== HEL-S-269 Protein disulfide-isomerase, Homo sapiens [V9HVY3] ==

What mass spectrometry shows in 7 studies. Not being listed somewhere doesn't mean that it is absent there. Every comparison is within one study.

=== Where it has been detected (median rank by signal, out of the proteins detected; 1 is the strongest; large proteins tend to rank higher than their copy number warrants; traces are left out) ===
hTERT-BJ-5ta fibroblasts  rank 10 of 2300 (1 study)
coronary artery smooth muscle cells  rank 26 of 3600 (2 studies, 16 to 37)
liver microtissues  rank 45 of 1300 (1 study)
mitral valve  rank 79 of 780 (1 study)

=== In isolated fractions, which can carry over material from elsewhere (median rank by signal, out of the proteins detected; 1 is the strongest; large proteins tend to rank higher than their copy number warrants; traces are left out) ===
monocyte-derived macrophages, cell surface  rank 120 of 890 (1 study)
RPE-1 cells, cell-derived extracellular matrix  rank 360 of 1200 (1 study)

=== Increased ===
interferon gamma (M1 polarisation) vs M-CSF-only control [surface proteins of human monocyte-derived macrophages differentiated in culture from CD14+ blood monocytes]: 2.5x (n=2)